Title: Rattus norvegicus Rdh11 (NADP-retinol dehydrogenase)

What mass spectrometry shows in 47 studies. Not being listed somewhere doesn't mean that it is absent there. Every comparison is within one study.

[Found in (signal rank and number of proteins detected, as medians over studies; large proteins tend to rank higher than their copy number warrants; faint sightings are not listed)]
• spermatids | rank 75 of 4200 (1 study)
• spermatocytes | rank 130 of 4300 (1 study)
• testis | rank 710 of 4400 (2 studies, 610 to 810)
• cultured neuronal cells | rank 940 of 6300 (1 study)
• liver | rank 1000 of 3600 (8 studies, middle half 900 to 1200)
• thymus | rank 1200 of 3800 (1 study)
• glomerulus | rank 1700 of 6200 (1 study)
• kidney tubules | rank 1800 of 5900 (1 study)
• cerebellar white matter | rank 1600 of 4900 (1 study)
• PC12 cells | rank 1400 of 3600 (1 study)
• Sertoli cells | rank 1600 of 4400 (1 study)
• primary hepatocytes | rank 1200 of 2200 (1 study)
• frontal cortex | rank 1900 of 5800 (2 studies, 1600 to 2200)
• brain | rank 1800 of 5400 (2 studies, 1800 to 1900)
• trigeminal ganglion | rank 1800 of 4800 (1 study)
• lung | rank 2400 of 7600 (2 studies, 2200 to 2700)
• medial amygdala | rank 2000 of 4500 (1 study)
• neurointermediate lobe of pituitary | rank 2600 of 7400 (2 studies, 2500 to 2700)
• primitive heart tube | rank 2600 of 7100 (1 study)
• atrial cardiomyocytes | rank 2000 of 4400 (1 study)
• INS-1E cells | rank 3100 of 10000 (1 study)
• heart primordium | rank 2700 of 7200 (1 study)
• cerebellum molecular layer | rank 2300 of 5100 (1 study)
• cortical neurons | rank 1900 of 3300 (2 studies, 1100 to 2600)
• NR8383 cells | rank 2500 of 6000 (1 study)
• cerebral cortex | rank 2200 of 3900 (1 study)
• kidney | rank 3400 of 7300 (3 studies, 3200 to 3500)
• cardiomyocytes | rank 3000 of 5500 (1 study)
• left atrium | rank 3000 of 5600 (1 study)
• hippocampus | rank 3100 of 5600 (5 studies, 2100 to 3500)
• astrocytes | rank 2500 of 3700 (1 study)
• right atrium | rank 3100 of 5700 (1 study)
• R28 cells | rank 2900 of 4200 (1 study)
• spinal cord | rank 3800 of 6700 (2 studies, 2800 to 4800)
• left ventricle | rank 3500 of 5400 (1 study)
• bone marrow mesenchymal stromal cells | rank 4100 of 7300 (1 study)
• right ventricle | rank 3500 of 5300 (1 study)
• heart | rank 4000 of 6500 (2 studies, 3800 to 4100)

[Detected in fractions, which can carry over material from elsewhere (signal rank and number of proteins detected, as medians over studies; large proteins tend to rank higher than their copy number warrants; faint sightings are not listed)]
• brain, synaptic vesicles | rank 410 of 3200 (1 study)
• liver, microsomes | rank 640 of 5400 (1 study)
• INS-1E cells, membranes | rank 1400 of 9300 (1 study)
• L6 myoblasts, membranes | rank 1200 of 6200 (1 study)
• frontal cortex, synaptosomes | rank 1700 of 6700 (1 study)

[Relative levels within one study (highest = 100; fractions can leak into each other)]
• testis 100, lung 19, kidney 14
• testis 100, liver 60, brain 24, kidney 15
• fractions of INS-1E cells: membranes 100, whole 38, nucleus 13, cytoplasm 1

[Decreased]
• membrane-enriched fraction of rat L6 myoblast cell line differentiated into myotubes; 3 days of differentiation vs undifferentiated myoblasts: 1.5-fold (n=3)
• membrane-enriched fraction of rat L6 myoblast cell line differentiated into myotubes; 7-day myotubes vs undifferentiated myoblasts: 2.1-fold (n=3)

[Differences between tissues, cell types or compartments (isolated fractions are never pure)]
• Rattus norvegicus; brain vs liver: 2.3-fold lower (n=3)
• Rattus norvegicus INS-1E cells; cytoplasm vs total lysate: 37-fold lower (n=3)
• Rattus norvegicus INS-1E cells; membrane fraction vs total lysate: 2.1-fold higher (n=3)
• Rattus norvegicus INS-1E cells; nucleus vs total lysate: 2.8-fold lower (n=3)
• Rattus norvegicus; kidney vs liver: 4.1-fold lower (n=3)
• Rattus norvegicus; testis vs kidney: 7.2-fold higher (n=4)